D-aminopeptidase (MSMEG_2092), Mycolicibacterium smegmatis

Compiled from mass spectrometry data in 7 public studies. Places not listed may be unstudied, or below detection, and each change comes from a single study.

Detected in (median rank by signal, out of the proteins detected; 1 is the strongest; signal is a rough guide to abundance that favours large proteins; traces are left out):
cultured cells: rank 660 of 2800 (7 studies, 170 to 980)

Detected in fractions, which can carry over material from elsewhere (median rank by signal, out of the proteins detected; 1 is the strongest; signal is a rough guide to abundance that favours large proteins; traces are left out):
cultured cells, ribosomes: rank 630 of 3100 (1 study)

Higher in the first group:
Mycolicibacterium smegmatis mc2155 wild-type cultures; zinc-limited vs zinc-replete medium: 2.8-fold (n=3)

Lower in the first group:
cell lysates of Mycolicibacterium smegmatis mc2155 cultured in Sauton's medium without zinc supplementation; ΔaltRP deletion vs ΔaltRP complemented with the altRP operon, zinc-limited: 3.2-fold (n=5)
ribosomes purified by sucrose cushion from Mycolicibacterium smegmatis mc2155 cultured in Sauton's medium without zinc supplementation; ΔaltRP deletion vs ΔaltRP complemented with the altRP operon, zinc-limited: 2.2-fold (n=5)